== Lig1 – DNA ligase 1 in Mus musculus [P37913] (entries 1 to 162 of 324) ==

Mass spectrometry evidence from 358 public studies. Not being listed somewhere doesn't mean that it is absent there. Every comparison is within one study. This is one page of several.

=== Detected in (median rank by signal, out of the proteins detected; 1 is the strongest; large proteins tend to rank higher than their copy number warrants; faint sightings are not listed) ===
- spermatocytes: no. 140 of 7000 (1 study)
- spermatogonia: no. 140 of 5900 (2 studies, 110 to 180)
- lymph node T cells: no. 190 of 7000 (1 study)
- MH22a cells: no. 190 of 6300 (1 study)
- E0771 cells: no. 230 of 6000 (1 study)
- bone marrow pro/pre-B cells: no. 200 of 4200 (1 study)
- B16-F10 cells: no. 260 of 7400 (1 study)
- activated splenocytes: no. 240 of 5000 (1 study)
- embryo head: no. 300 of 7400 (1 study)
- blood progenitor cells: no. 320 of 8300 (1 study)
- Th2 cells: no. 320 of 7200 (2 studies, 290 to 350)
- retinal progenitor cells: no. 310 of 4700 (1 study)
- N9 microglia: no. 370 of 6300 (1 study)
- pluripotent stem cells: no. 400 of 7000 (1 study)
- somites: no. 500 of 7500 (1 study)
- cytotoxic T cells: no. 470 of 6600 (5 studies, 400 to 540)
- gastruloids: no. 420 of 5000 (1 study)
- induced regulatory T cells: no. 370 of 3800 (1 study)
- spinal cord neural stem cells: no. 440 of 5400 (1 study)
- posterior presomitic mesoderm: no. 530 of 7400 (1 study)
- anterior presomitic mesoderm: no. 540 of 7500 (1 study)
- lineage-negative bone marrow cells: no. 400 of 4000 (1 study)
- Hepa 1-6 cells: no. 560 of 7800 (1 study)
- B16 cells: no. 480 of 5600 (1 study)
- preMegE bone marrow progenitors: no. 420 of 4200 (1 study)
- preCFU-E bone marrow progenitors: no. 440 of 4400 (1 study)
- LLC cells: no. 480 of 5500 (1 study)
- neocortex: no. 470 of 5100 (1 study)
- head: no. 510 of 5800 (1 study)
- NSC-34 cells: no. 550 of 6300 (1 study)
- T cells: no. 550 of 6100 (3 studies, 500 to 1400)
- muscle satellite cells: no. 380 of 2700 (1 study)
- Hoxb8-FL cells: no. 380 of 2600 (1 study)
- bone marrow monocytes: no. 470 of 4100 (1 study)
- Th17 cells: no. 520 of 4600 (2 studies, 320 to 710)
- embryonic stem cells: no. 540 of 4900 (26 studies, middle half 390 to 710)
- T-cell blasts: no. 500 of 4100 (1 study)
- Ba/F3 cells: no. 560 of 4900 (3 studies, 500 to 700)
- CD4+ T cells: no. 670 of 7100 (7 studies, 420 to 3400)
- AML cells: no. 640 of 5600 (1 study)
- CGR8 cells: no. 700 of 6000 (1 study)
- bone marrow inflammatory monocytes: no. 750 of 6700 (1 study)
- MutuDC cells: no. 740 of 6400 (1 study)
- CD8+ T cells: no. 740 of 6100 (14 studies, middle half 520 to 900)
- pancreatic cancer organoids: no. 680 of 5100 (1 study)
- thymus: no. 860 of 7800 (3 studies, 250 to 990)
- fetal liver HSPCs: no. 600 of 3800 (1 study)
- ML-1 cells: no. 840 of 7000 (1 study)
- pre-B cells: no. 550 of 3000 (2 studies, 320 to 780)
- KPK cells: no. 640 of 3700 (1 study)
- LSK hematopoietic stem and progenitor cells: no. 420 of 1500 (1 study)
- neural progenitor cells: no. 530 of 2400 (3 studies, 440 to 1000)
- neural stem cells: no. 710 of 4000 (3 studies, 290 to 920)
- embryo: no. 820 of 5400 (2 studies, 500 to 1100)
- Hoxb8 progenitor cells: no. 780 of 4800 (1 study)
- leukemia stem cells: no. 910 of 6100 (2 studies, 510 to 1300)
- MPC3 cells: no. 590 of 2500 (1 study)
- hematopoietic progenitor cells: no. 960 of 6600 (1 study)
- intestinal organoids: no. 800 of 4600 (3 studies, 740 to 1100)
- activated T cells: no. 590 of 2300 (1 study)
- J774A.1 cells: no. 970 of 5900 (1 study)
- activated CD4+ T cells: no. 860 of 4600 (2 studies, 540 to 1200)
- femur: no. 1000 of 6200 (1 study)
- γδT17 cells: no. 1000 of 6100 (1 study)
- CLU177 cells: no. 870 of 4100 (1 study)
- CT26 cells: no. 620 of 2100 (1 study)
- pelvis: no. 1100 of 6100 (1 study)
- lung tumor: no. 990 of 5000 (2 studies, 230 to 1700)
- mIMCD-3 cells: no. 1000 of 5100 (2 studies, 750 to 1200)
- forearm bone: no. 1100 of 6400 (1 study)
- Neuro-2a cells: no. 1200 of 6900 (3 studies, 560 to 1800)
- immortalized macrophages: no. 1000 of 4900 (1 study)
- fibroblasts: no. 1200 of 6400 (2 studies, 490 to 1800)
- BMA3.1A7 cells: no. 1100 of 5500 (1 study)
- blastocyst: no. 960 of 4300 (4 studies, 810 to 1300)
- NIH-3T3 cells: no. 990 of 4600 (8 studies, middle half 830 to 1100)
- hematopoietic stem cells: no. 1100 of 4900 (2 studies, 290 to 1800)
- kidney medullary cells: no. 990 of 4200 (1 study)
- Pfa1 cells: no. 980 of 4100 (1 study)
- BV-2 cells: no. 1200 of 6200 (3 studies, 960 to 2500)
- MEF cells: no. 1100 of 5100 (1 study)
- neuroblastoma tumor: no. 1400 of 8200 (2 studies, 1200 to 1700)
- KP-1 cells: no. 990 of 3600 (1 study)
- embryonic fibroblasts: no. 1300 of 5900 (22 studies, middle half 970 to 1700)
- lung adenocarcinoma cells: no. 1200 of 5500 (1 study)
- activated B cells: no. 1500 of 7800 (2 studies, 840 to 2100)
- blood myeloid cells: no. 1300 of 6000 (1 study)
- RAW264.7 cells: no. 1200 of 5100 (4 studies, 940 to 1900)
- bone marrow: no. 1100 of 4400 (4 studies, 1100 to 1200)
- lung tumor-derived cells: no. 730 of 1800 (1 study)
- Hoxb8-derived neutrophils: no. 1100 of 3900 (1 study)
- Hoxb8-derived macrophages: no. 1200 of 4300 (1 study)
- muscle stem cells: no. 1500 of 6900 (1 study)
- mammary tumor cells: no. 980 of 2700 (1 study)
- IMG microglial cells: no. 1700 of 7700 (2 studies, 1500 to 1900)
- bone marrow neutrophils: no. 1200 of 4000 (3 studies, 670 to 1500)
- calvaria: no. 1300 of 4600 (1 study)
- Pfa1 embryonic fibroblasts: no. 860 of 1900 (1 study)
- RAW264.7 cells (Mus musculus with Streptococcus suis): no. 1000 of 2800 (1 study)
- cortical astrocytes: no. 1600 of 6500 (1 study)
- iKras PDAC cells: no. 1500 of 5100 (1 study)
- colon crypt stem cells: no. 820 of 1600 (1 study)
- bone marrow-derived macrophages: no. 1600 of 6200 (8 studies, middle half 1100 to 2900)
- immortalized bone marrow-derived macrophages: no. 1400 of 4400 (5 studies, 810 to 1700)
- colon (Mus musculus with Citrobacter rodentium): no. 1400 of 4700 (1 study)
- spleen: no. 1700 of 6600 (11 studies, middle half 1200 to 2100)
- LM3 cells: no. 1600 of 5800 (1 study)
- small cell lung cancer cells: no. 1600 of 5700 (1 study)
- tail tendon: no. 1000 of 2300 (1 study)
- embryonic cerebral cortex: no. 1700 of 6200 (2 studies, 1400 to 1900)
- primary myoblasts: no. 1600 of 6000 (1 study)
- round spermatids: no. 1700 of 6100 (2 studies, 860 to 2500)
- B cells: no. 1800 of 6800 (2 studies, 130 to 3400)
- C2C12 cells: no. 1700 of 6100 (2 studies, 1500 to 1900)
- GT1-7 cells: no. 1300 of 3700 (1 study)
- testis: no. 1800 of 6600 (6 studies, 720 to 2800)
- cancer-associated fibroblasts: no. 1600 of 5500 (1 study)
- jejunum: no. 1800 of 6700 (2 studies, 1400 to 2200)
- bEnd.3 cells: no. 1600 of 5300 (2 studies, 1500 to 1800)
- AML12 cells: no. 1400 of 4100 (3 studies, 1200 to 1800)
- cortical neurons (Mus musculus with West Nile virus): no. 1600 of 4800 (1 study)
- cortical cultures: no. 770 of 1100 (1 study)
- spleen B cells: no. 1800 of 5900 (2 studies, 1500 to 2100)
- pancreatic epithelial cells: no. 1800 of 5400 (1 study)
- cardiac outflow tract: no. 2000 of 6200 (1 study)
- tenocytes: no. 2000 of 6200 (1 study)
- mini-oocytes: no. 2000 of 6000 (1 study)
- pancreatic cancer cells: no. 2200 of 7100 (1 study)
- spinal cord macrophages: no. 2400 of 8400 (1 study)
- ileum: no. 2100 of 6100 (1 study)
- MIN6 cells: no. 2000 of 5600 (2 studies, 1000 to 2900)
- colon epithelial cells: no. 2000 of 5800 (4 studies, 980 to 3100)
- NCU10K cells: no. 1600 of 3600 (1 study)
- spleen T cells: no. 1600 of 3300 (1 study)
- preosteoclasts: no. 2100 of 5600 (1 study)
- natural killer cells: no. 1900 of 4600 (2 studies, 1400 to 2500)
- MII oocytes: no. 2100 of 5200 (2 studies, 2000 to 2100)
- ovary: no. 2400 of 6900 (2 studies, 1400 to 3400)
- inhibitory forebrain neurons: no. 1800 of 3800 (1 study)
- small intestine epithelium: no. 2000 of 4200 (2 studies, 1700 to 2300)
- mast cells: no. 2500 of 6600 (1 study)
- late 1-cell embryo: no. 2300 of 5200 (2 studies, 2200 to 2500)
- colon: no. 2900 of 8200 (4 studies, 2600 to 3700)
- full-grown oocytes: no. 2000 of 3800 (2 studies, 1700 to 2300)
- retina: no. 2500 of 5900 (2 studies, 1800 to 3300)
- granulosa cells: no. 1900 of 3200 (1 study)
- proximal colon: no. 2600 of 5900 (1 study)
- lung neutrophils: no. 2200 of 4000 (2 studies, 1800 to 2500)
- cortical thymic epithelial cells: no. 1900 of 2900 (1 study)
- hepatoma cells: no. 3200 of 8600 (1 study)
- distal colon: no. 2700 of 6000 (1 study)
- intestinal crypts: no. 2200 of 3800 (2 studies, 2100 to 2300)
- lung fibroblasts: no. 3000 of 7100 (1 study)
- cortical GFP-negative cells: no. 2500 of 4700 (1 study)
- late 2-cell embryo: no. 2700 of 5200 (2 studies, 2600 to 2700)
- oocytes: no. 2300 of 3900 (3 studies, 1400 to 2700)
- macrophages: no. 2800 of 5500 (2 studies, 2100 to 3500)
- blood basophils: no. 2400 of 3700 (1 study)
- naive CD4+ T cells: no. 2600 of 4200 (2 studies, 2100 to 3000)
- back skin: no. 2400 of 3600 (1 study)
- skeletal muscle: no. 2400 of 3700 (1 study)
- forepaw: no. 2400 of 3500 (1 study)